== Translation initiation factor IF-3 (infC) in Akkermansia muciniphila [B2UMJ5] ==

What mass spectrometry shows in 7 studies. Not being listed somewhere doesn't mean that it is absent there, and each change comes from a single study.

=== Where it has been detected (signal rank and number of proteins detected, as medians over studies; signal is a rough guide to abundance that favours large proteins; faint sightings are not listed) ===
cultured cells [no. 280 of 1300 (5 studies, 270 to 600)]
feces (Mus musculus with Bacteroides caecimuris with Akkermansia muciniphila) [no. 2500 of 3900 (1 study)]

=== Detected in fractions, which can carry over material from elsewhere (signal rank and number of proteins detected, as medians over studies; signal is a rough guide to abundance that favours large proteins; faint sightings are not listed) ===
cultured cells, extracellular vesicles [no. 180 of 1200 (1 study)]

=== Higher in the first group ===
added Akkermansia muciniphila vs Bacteroides caecimuris alone, in control mice, in feces of gnotobiotic mice colonized with Bacteroides caecimuris: quantified only in wild type, +Akkermansia (n=6)

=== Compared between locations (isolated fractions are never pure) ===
extracellular vesicles vs EV-free supernatant, in secreted fractions of Akkermansia muciniphila culture medium: 2.3× higher (n=3)